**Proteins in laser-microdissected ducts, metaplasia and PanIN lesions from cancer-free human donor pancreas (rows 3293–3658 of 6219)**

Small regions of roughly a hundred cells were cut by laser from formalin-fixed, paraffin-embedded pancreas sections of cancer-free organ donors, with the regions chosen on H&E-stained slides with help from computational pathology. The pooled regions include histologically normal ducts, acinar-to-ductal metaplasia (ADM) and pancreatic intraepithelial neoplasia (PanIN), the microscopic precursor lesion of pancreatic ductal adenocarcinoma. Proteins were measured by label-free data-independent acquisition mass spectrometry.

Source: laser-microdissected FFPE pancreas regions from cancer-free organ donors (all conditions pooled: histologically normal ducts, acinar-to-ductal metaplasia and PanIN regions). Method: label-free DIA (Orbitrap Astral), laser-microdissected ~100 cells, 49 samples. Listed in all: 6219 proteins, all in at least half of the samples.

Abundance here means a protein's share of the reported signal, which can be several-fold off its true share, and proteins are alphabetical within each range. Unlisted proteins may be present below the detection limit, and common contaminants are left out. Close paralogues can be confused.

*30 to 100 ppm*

| gene | protein name |
| --- | --- |
| A2M | Alpha-2-macroglobulin |
| AASDHPPT | L-aminoadipate-semialdehyde dehydrogenase-phosphopantetheinyl transferase |
| ABCB10 | ATP-binding cassette sub-family B member 10, mitochondrial |
| ABCC8 | ATP-binding cassette sub-family C member 8 |
| ABRAXAS2 | BRISC complex subunit Abraxas 2 |
| ACAP2 | Arf-GAP with coiled-coil, ANK repeat and PH domain-containing protein 2 |
| ACTR10 | Actin-related protein 10 |
| ADAM9 | Disintegrin and metalloproteinase domain-containing protein 9 |
| ADGRA3 | Adhesion G protein-coupled receptor A3 |
| ADO | 2-aminoethanethiol dioxygenase |
| AFG2A | ATPase family gene 2 protein homolog A |
| AGMAT | Guanidino acid hydrolase, mitochondrial |
| AGPS | Alkyldihydroxyacetonephosphate synthase, peroxisomal |
| AGTRAP | Type-1 angiotensin II receptor-associated protein |
| AKAP1 | A-kinase anchor protein 1, mitochondrial |
| AKAP8 | A-kinase anchor protein 8 |
| AMACR | Alpha-methylacyl-CoA racemase |
| ANKHD1 | Ankyrin repeat and KH domain-containing protein 1 |
| ANKS4B | Ankyrin repeat and SAM domain-containing protein 4B |
| ANKS6 | Ankyrin repeat and SAM domain-containing protein 6 |
| AP1G2 | AP-1 complex subunit gamma-like 2 |
| APOH | Beta-2-glycoprotein 1 |
| ARAF | Serine/threonine-protein kinase A-Raf |
| ARAP3 | Arf-GAP with Rho-GAP domain, ANK repeat and PH domain-containing protein 3 |
| ARHGAP17 | Rho GTPase-activating protein 17 |
| ARHGAP21 | Rho GTPase-activating protein 21 |
| ARHGEF40 | Rho guanine nucleotide exchange factor 40 |
| ARID1B | AT-rich interactive domain-containing protein 1B |
| ARL2 | ADP-ribosylation factor-like protein 2 |
| ARMC1 | Armadillo repeat-containing protein 1 |
| ARMC8 | Armadillo repeat-containing protein 8 |
| ARSL | Arylsulfatase L |
| ASAP2 | Arf-GAP with SH3 domain, ANK repeat and PH domain-containing protein 2 |
| ASNS | Asparagine synthetase [glutamine-hydrolyzing] |
| ATP2C1 | Calcium-transporting ATPase type 2C member 1 |
| B4GALT3 | Beta-1,4-galactosyltransferase 3 |
| B4GALT4 | Beta-1,4-galactosyltransferase 4 |
| BAG5 | BAG family molecular chaperone regulator 5 |
| BCL2L13 | Bcl-2-like protein 13 |
| BCL7C | B-cell CLL/lymphoma 7 protein family member C |
| BCR | Breakpoint cluster region protein |
| BIN1 | Myc box-dependent-interacting protein 1 |
| BIRC6 | Dual E2 ubiquitin-conjugating enzyme/E3 ubiquitin-protein ligase BIRC6 |
| BNIP1 | Vesicle transport protein SEC20 |
| BORCS6 | BLOC-1-related complex subunit 6 |
| BPNT2 | Golgi-resident adenosine 3',5'-bisphosphate 3'-phosphatase |
| BRD1 | Bromodomain-containing protein 1 |
| BUD23 | 18S rRNA (guanine-N(7))-methyltransferase |
| C11orf52 | Uncharacterized protein C11orf52 |
| C19orf25 | UPF0449 protein C19orf25 |
| C2orf72 | Uncharacterized protein C2orf72 |
| C9 | Complement component C9 |
| C9orf152 | Uncharacterized protein C9orf152 |
| CADM1 | Cell adhesion molecule 1 |
| CALML4 | Calmodulin-like protein 4 |
| CCDC127 | Coiled-coil domain-containing protein 127 |
| CDC42EP4 | Cdc42 effector protein 4 |
| CDK5 | Cyclin-dependent kinase 5 |
| CEACAM7 | Cell adhesion molecule CEACAM7 |
| CES2 | Cocaine esterase |
| CFAP20 | Cilia- and flagella-associated protein 20 |
| CHCHD4 | Mitochondrial intermembrane space import and assembly protein 40 |
| CHD1L | Chromodomain-helicase-DNA-binding protein 1-like |
| CHD2 | Chromodomain-helicase-DNA-binding protein 2 |
| CIAO3 | Cytosolic iron-sulfur assembly component 3 |
| CLASP1 | CLIP-associating protein 1 |
| CLP1 | Polyribonucleotide 5'-hydroxyl-kinase Clp1 |
| CLPB | Mitochondrial disaggregase |
| CNOT3 | CCR4-NOT transcription complex subunit 3 |
| COL12A1 | Collagen alpha-1(XII) chain |
| COL16A1 | Collagen alpha-1(XVI) chain |
| COMMD5 | COMM domain-containing protein 5 |
| COQ6 | Ubiquinone biosynthesis monooxygenase COQ6, mitochondrial |
| CORO7 | Coronin-7 |
| CRYM | Ketimine reductase mu-crystallin |
| CTH | Cystathionine gamma-lyase |
| CTSA | Lysosomal protective protein |
| CUL4A | Cullin-4A |
| CYP27A1 | Sterol 26-hydroxylase, mitochondrial |
| CYP2C8 | Cytochrome P450 2C8 |
| DCAF1 | DDB1- and CUL4-associated factor 1 |
| DDB2 | DNA damage-binding protein 2 |
| DDX56 | Probable ATP-dependent RNA helicase DDX56 |
| DDX60 | Probable ATP-dependent RNA helicase DDX60 |
| DHODH | Dihydroorotate dehydrogenase (quinone), mitochondrial |
| DHX38 | Pre-mRNA-splicing factor ATP-dependent RNA helicase PRP16 |
| DNAAF5 | Dynein axonemal assembly factor 5 |
| DNAJC1 | DnaJ homolog subfamily C member 1 |
| DNAJC17 | DnaJ homolog subfamily C member 17 |
| DNTTIP2 | Deoxynucleotidyltransferase terminal-interacting protein 2 |
| DOCK7 | Dedicator of cytokinesis protein 7 |
| DPF2 | Zinc finger protein ubi-d4 |
| EDC3 | Enhancer of mRNA-decapping protein 3 |
| EGFR | Epidermal growth factor receptor |
| EHBP1L1 | EH domain-binding protein 1-like protein 1 |
| EHD2 | EH domain-containing protein 2 |
| EIF2B2 | Translation initiation factor eIF2B subunit beta |
| EIF4G3 | Eukaryotic translation initiation factor 4 gamma 3 |
| ELOA | Elongin-A |
| ELP3 | Elongator complex protein 3 |
| EPS8 | Epidermal growth factor receptor kinase substrate 8 |
| ERBB3 | Receptor tyrosine-protein kinase erbB-3 |
| EXOC5 | Exocyst complex component 5 |
| EXOSC5 | Exosome complex component RRP46 |
| FAM114A2 | Protein FAM114A2 |
| FAM162A | Protein FAM162A |
| FAM83E | Protein FAM83E |
| FCHO2 | F-BAR domain only protein 2 |
| FCSK | L-fucose kinase |
| FERMT1 | Fermitin family homolog 1 |
| FMC1 | Protein FMC1 homolog |
| FMR1 | Fragile X messenger ribonucleoprotein 1 |
| FN3K | Fructosamine-3-kinase |
| FNBP4 | Formin-binding protein 4 |
| FOXP1 | Forkhead box protein P1 |
| FOXQ1 | Forkhead box protein Q1 |
| FPGT | Fucose-1-phosphate guanylyltransferase |
| FXYD2 | Sodium/potassium-transporting ATPase subunit gamma |
| FYTTD1 | UAP56-interacting factor |
| GALNT1 | Polypeptide N-acetylgalactosaminyltransferase 1 |
| GATAD2B | Transcriptional repressor p66-beta |
| GBF1 | Golgi-specific brefeldin A-resistance guanine nucleotide exchange factor 1 |
| GBP1 | Guanylate-binding protein 1 |
| GET4 | Golgi to ER traffic protein 4 homolog |
| GGA1 | ADP-ribosylation factor-binding protein GGA1 |
| GGACT | Gamma-glutamylaminecyclotransferase |
| GK | Glycerol kinase |
| GOLPH3 | Golgi phosphoprotein 3 |
| GPR107 | Protein GPR107 |
| GRHL2 | Grainyhead-like protein 2 homolog |
| GTF3C1 | General transcription factor 3C polypeptide 1 |
| GTF3C3 | General transcription factor 3C polypeptide 3 |
| HARS2 | Histidine--tRNA ligase, mitochondrial |
| HDAC6 | Protein deacetylase HDAC6 |
| HDDC3 | Guanosine-3',5'-bis(diphosphate) 3'-pyrophosphohydrolase MESH1 |
| HEATR1 | HEAT repeat-containing protein 1 |
| HECTD3 | E3 ubiquitin-protein ligase HECTD3 |
| HMGN5 | High mobility group nucleosome-binding domain-containing protein 5 |
| HNF1B | Hepatocyte nuclear factor 1-beta |
| HTT | Huntingtin |
| IFI35 | Interferon-induced 35 kDa protein |
| IGKV3D-11/IGKV3-11 | Immunoglobulin kappa variable 3D-11 |
| IGLL5 | Immunoglobulin lambda-like polypeptide 5 |
| IKBKB | Inhibitor of nuclear factor kappa-B kinase subunit beta |
| IMP3 | U3 small nucleolar ribonucleoprotein protein IMP3 |
| INPP4B | Inositol polyphosphate 4-phosphatase type II |
| INTS7 | Integrator complex subunit 7 |
| ITPRID2 | Protein ITPRID2 |
| KCTD10 | BTB/POZ domain-containing adapter for CUL3-mediated RhoA degradation protein 3 |
| KDELR1 | ER lumen protein-retaining receptor 1 |
| KIF2A | Kinesin-like protein KIF2A |
| KLF5 | Krueppel-like factor 5 |
| KPNA4 | Importin subunit alpha-3 |
| KRAS | GTPase KRas |
| LANCL2 | LanC-like protein 2 |
| LARP4B | La-related protein 4B |
| LMCD1 | LIM and cysteine-rich domains protein 1 |
| LZTFL1 | Leucine zipper transcription factor-like protein 1 |
| MADD | MAP kinase-activating death domain protein |
| MAGI1 | Membrane-associated guanylate kinase, WW and PDZ domain-containing protein 1 |
| MAN1A2 | Mannosyl-oligosaccharide 1,2-alpha-mannosidase IB |
| MAPRE3 | Microtubule-associated protein RP/EB family member 3 |
| MCM5 | DNA replication licensing factor MCM5 |
| METAP1 | Methionine aminopeptidase 1 |
| METTL14 | N(6)-adenosine-methyltransferase non-catalytic subunit METTL14 |
| MFN1 | Mitofusin-1 |
| MGAT1 | Alpha-1,3-mannosyl-glycoprotein 2-beta-N-acetylglucosaminyltransferase |
| MICAL1 | [F-actin]-monooxygenase MICAL1 |
| MMS19 | MMS19 nucleotide excision repair protein homolog |
| MOB2 | MOB kinase activator 2 |
| MORC2 | ATPase MORC2 |
| MOV10 | Helicase MOV-10 |
| MROH1 | Maestro heat-like repeat-containing protein family member 1 |
| MRPL16 | Large ribosomal subunit protein uL16m |
| MRPL20 | Large ribosomal subunit protein bL20m |
| MRPL53 | Large ribosomal subunit protein mL53 |
| MRPS16 | Small ribosomal subunit protein bS16m |
| MRPS33 | Small ribosomal subunit protein mS33 |
| MSH3 | DNA mismatch repair protein Msh3 |
| MSRA | Mitochondrial peptide methionine sulfoxide reductase |
| MST1R | Macrophage-stimulating protein receptor |
| MTCH1 | Mitochondrial carrier homolog 1 |
| MTHFS | 5-formyltetrahydrofolate cyclo-ligase |
| MTIF2 | Translation initiation factor IF-2, mitochondrial |
| MVK | Mevalonate kinase |
| MYO1E | Unconventional myosin-Ie |
| NAA50 | N-alpha-acetyltransferase 50 |
| NAAA | N-acylethanolamine-hydrolyzing acid amidase |
| NDUFAF2 | NADH dehydrogenase [ubiquinone] 1 alpha subcomplex assembly factor 2 |
| NECAP1 | Adaptin ear-binding coat-associated protein 1 |
| NEU1 | Sialidase-1 |
| NFS1 | Cysteine desulfurase |
| NFU1 | NFU1 iron-sulfur cluster scaffold homolog, mitochondrial |
| NFYB | Nuclear transcription factor Y subunit beta |
| NHLRC2 | NHL repeat-containing protein 2 |
| NID2 | Nidogen-2 |
| NLE1 | Notchless protein homolog 1 |
| NOC2L | Nucleolar complex protein 2 homolog |
| NOSIP | Nitric oxide synthase-interacting protein |
| NT5DC2 | 5'-nucleotidase domain-containing protein 2 |
| NTMT1 | N-terminal Xaa-Pro-Lys N-methyltransferase 1 |
| NUB1 | NEDD8 ultimate buster 1 |
| NUBP2 | Cytosolic Fe-S cluster assembly factor NUBP2 |
| NUDT16L1 | Tudor-interacting repair regulator protein |
| NUP35 | Nucleoporin NUP35 |
| NUP37 | Nucleoporin Nup37 |
| OCIAD2 | OCIA domain-containing protein 2 |
| ODR4 | Protein odr-4 homolog |
| OMA1 | Metalloendopeptidase OMA1, mitochondrial |
| OPA3 | Optic atrophy 3 protein |
| OPTN | Optineurin |
| OSBPL9 | Oxysterol-binding protein-related protein 9 |
| PBRM1 | Protein polybromo-1 |
| PCIF1 | mRNA (2'-O-methyladenosine-N(6)-)-methyltransferase |
| PCYOX1L | Prenylcysteine oxidase 1-like |
| PDLIM4 | PDZ and LIM domain protein 4 |
| PHKB | Phosphorylase b kinase regulatory subunit beta |
| PHKG2 | Phosphorylase b kinase gamma catalytic chain, liver/testis isoform |
| PIGT | GPI-anchor transamidase component PIGT |
| PIP4K2A | Phosphatidylinositol 5-phosphate 4-kinase type-2 alpha |
| PLCD1 | 1-phosphatidylinositol 4,5-bisphosphate phosphodiesterase delta-1 |
| PLD3 | 5'-3' exonuclease PLD3 |
| PLEKHA1 | Pleckstrin homology domain-containing family A member 1 |
| POLR2D | DNA-directed RNA polymerase II subunit RPB4 |
| PPHLN1 | Periphilin-1 |
| PPIE | Peptidyl-prolyl cis-trans isomerase E |
| PPP1R14B | Protein phosphatase 1 regulatory subunit 14B |
| PPP1R9B | Neurabin-2 |
| PPP2R5A | Serine/threonine-protein phosphatase 2A 56 kDa regulatory subunit alpha isoform |
| PPWD1 | Peptidylprolyl isomerase domain and WD repeat-containing protein 1 |
| PRKACA | cAMP-dependent protein kinase catalytic subunit alpha |
| PRRC2A | Protein PRRC2A |
| PSMG2 | Proteasome assembly chaperone 2 |
| PTCD3 | Small ribosomal subunit protein mS39 |
| PTDSS1 | Phosphatidylserine synthase 1 |
| PTK7 | Inactive tyrosine-protein kinase 7 |
| PWP1 | Periodic tryptophan protein 1 homolog |
| QPCTL | Glutaminyl-peptide cyclotransferase-like protein |
| QRICH1 | Transcriptional regulator QRICH1 |
| RAB21 | Ras-related protein Rab-21 |
| RABAC1 | Prenylated Rab acceptor protein 1 |
| RAP1GAP | Rap1 GTPase-activating protein 1 |
| RAP1GDS1 | Rap1 GTPase-GDP dissociation stimulator 1 |
| RAP2B | Ras-related protein Rap-2b |
| RB1 | Retinoblastoma-associated protein |
| RBBP5 | Retinoblastoma-binding protein 5 |
| RBM6 | RNA-binding protein 6 |
| REPS1 | RalBP1-associated Eps domain-containing protein 1 |
| RETSAT | All-trans-retinol 13,14-reductase |
| RFC4 | Replication factor C subunit 4 |
| RFT1 | Man(5)GlcNAc(2)-PP-dolichol translocation protein RFT1 |
| RIGI | Antiviral innate immune response receptor RIG-I |
| RIOX1 | Ribosomal oxygenase 1 |
| RMC1 | Regulator of MON1-CCZ1 complex |
| RNASEH2C | Ribonuclease H2 subunit C |
| RRP1 | Ribosomal RNA processing protein 1 homolog A |
| RXRB | Retinoic acid receptor RXR-beta |
| SBF1 | Myotubularin-related protein 5 |
| SCAMP3 | Secretory carrier-associated membrane protein 3 |
| SCPEP1 | Retinoid-inducible serine carboxypeptidase |
| SEC11C | Signal peptidase complex catalytic subunit SEC11C |
| SEC14L2 | SEC14-like protein 2 |
| SELENOS | Selenoprotein S |
| SERPINA5 | Plasma serine protease inhibitor |
| SETD3 | Actin-histidine N-methyltransferase |
| SGTA | Small glutamine-rich tetratricopeptide repeat-containing protein alpha |
| SIRPA | Tyrosine-protein phosphatase non-receptor type substrate 1 |
| SIRT5 | NAD-dependent protein deacylase sirtuin-5, mitochondrial |
| SLC12A7 | Solute carrier family 12 member 7 |
| SLC27A4 | Long-chain fatty acid transport protein 4 |
| SLFN5 | Schlafen family member 5 |
| SMCHD1 | Structural maintenance of chromosomes flexible hinge domain-containing protein 1 |
| SNF8 | Vacuolar-sorting protein SNF8 |
| SPTLC2 | Serine palmitoyltransferase 2 |
| SRCAP | Helicase SRCAP |
| ST14 | Suppressor of tumorigenicity 14 protein |
| ST6GALNAC1 | Alpha-N-acetylgalactosaminide alpha-2,6-sialyltransferase 1 |
| STAT5B | Signal transducer and activator of transcription 5B |
| STK4 | Serine/threonine-protein kinase 4 |
| STRBP | Spermatid perinuclear RNA-binding protein |
| STX16 | Syntaxin-16 |
| STX8 | Syntaxin-8 |
| STXBP5 | Syntaxin-binding protein 5 |
| SUDS3 | Sin3 histone deacetylase corepressor complex component SDS3 |
| SUPT4H1 | Transcription elongation factor SPT4 |
| TAGLN | Transgelin |
| TAP1 | Antigen peptide transporter 1 |
| TBC1D17 | TBC1 domain family member 17 |
| TBCD | Tubulin-specific chaperone D |
| TBXAS1 | Thromboxane-A synthase |
| THOC6 | THO complex subunit 6 |
| THOC7 | THO complex subunit 7 |
| TIMM29 | Mitochondrial import inner membrane translocase subunit Tim29 |
| TM9SF1 | Transmembrane 9 superfamily member 1 |
| TMED3 | Transmembrane emp24 domain-containing protein 3 |
| TMEM192 | Transmembrane protein 192 |
| TMEM209 | Transmembrane protein 209 |
| TMEM245 | Transmembrane protein 245 |
| TMEM51 | Transmembrane protein 51 |
| TMLHE | Trimethyllysine dioxygenase, mitochondrial |
| TRAF3IP3 | TRAF3-interacting JNK-activating modulator |
| TRIM26 | Tripartite motif-containing protein 26 |
| TRIM56 | E3 ubiquitin-protein ligase TRIM56 |
| TRIP12 | E3 ubiquitin-protein ligase TRIP12 |
| TRMT11 | tRNA (guanine(10)-N(2))-methyltransferase TRMT11 |
| TRMT112 | Multifunctional methyltransferase subunit TRM112-like protein |
| TRMT1L | tRNA (guanine(27)-N(2))-dimethyltransferase |
| TSFM | Elongation factor Ts, mitochondrial |
| TUBB6 | Tubulin beta-6 chain |
| TUBGCP2 | Gamma-tubulin complex component 2 |
| UBR3 | E3 ubiquitin-protein ligase UBR3 |
| UFSP2 | Ufm1-specific protease 2 |
| UQCC2 | Ubiquinol-cytochrome c reductase complex assembly factor 2 |
| USE1 | Vesicle transport protein USE1 |
| USP15 | Ubiquitin carboxyl-terminal hydrolase 15 |
| USP8 | Ubiquitin carboxyl-terminal hydrolase 8 |
| VBP1 | Prefoldin subunit 3 |
| VEZF1 | Vascular endothelial zinc finger 1 |
| VIPAS39 | Spermatogenesis-defective protein 39 homolog |
| VIRMA | Protein virilizer homolog |
| VMP1 | Vacuole membrane protein 1 |
| VPS16 | Vacuolar protein sorting-associated protein 16 homolog |
| VPS26C | Vacuolar protein sorting-associated protein 26C |
| VPS39 | Vam6/Vps39-like protein |
| VPS52 | Vacuolar protein sorting-associated protein 52 homolog |
| VPS72 | Vacuolar protein sorting-associated protein 72 homolog |
| VSIG2 | V-set and immunoglobulin domain-containing protein 2 |
| VTI1B | Vesicle transport through interaction with t-SNAREs homolog 1B |
| WAC | WW domain-containing adapter protein with coiled-coil |
| WASH6P | WAS protein family homolog 6 |
| WDR12 | Ribosome biogenesis protein WDR12 |
| WDR48 | WD repeat-containing protein 48 |
| WDR75 | WD repeat-containing protein 75 |
| WDR91 | WD repeat-containing protein 91 |
| WNK2 | Serine/threonine-protein kinase WNK2 |
| XPOT | Exportin-T |
| YARS2 | Tyrosine--tRNA ligase, mitochondrial |
| YTHDF3 | YTH domain-containing family protein 3 |
| ZC3H4 | Zinc finger CCCH domain-containing protein 4 |
| ZMAT2 | Zinc finger matrin-type protein 2 |
| ZPR1 | Zinc finger protein ZPR1 |

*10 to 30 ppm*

| gene | protein |
| --- | --- |
| APOBEC3F | DNA dC->dU-editing enzyme APOBEC-3F |
| APOE | Apolipoprotein E |
| BRK1 | Protein BRICK1 |
| CDH6 | Cadherin-6 |
| CLPX | ATP-dependent clpX-like chaperone, mitochondrial |
| CNOT2 | CCR4-NOT transcription complex subunit 2 |
| DGUOK | Deoxyguanosine kinase, mitochondrial |
| DTX3L | E3 ubiquitin-protein ligase DTX3L |
| GM2A | Ganglioside GM2 activator |
| GTF3C5 | General transcription factor 3C polypeptide 5 |
| KIFAP3 | Kinesin-associated protein 3 |
| NBEAL2 | Neurobeachin-like protein 2 |
| OSBPL3 | Oxysterol-binding protein-related protein 3 |
| PEX6 | Peroxisomal ATPase PEX6 |
| PLEKHF1 | Pleckstrin homology domain-containing family F member 1 |
| PYCR3 | Pyrroline-5-carboxylate reductase 3 |
| RRAS2 | Ras-related protein R-Ras2 |
| SEC24B | Protein transport protein Sec24B |
| SHC1 | SHC-transforming protein 1 |
| SLC38A10 | Solute carrier family 38 member 10 |
| SLC3A1 | Amino acid transporter heavy chain SLC3A1 |
| SZRD1 | SUZ RNA-binding domain-containing |
| TNS3 | Tensin-3 |
| TRRAP | Transformation/transcription domain-associated protein |
| UTP14A | U3 small nucleolar RNA-associated protein 14 homolog A |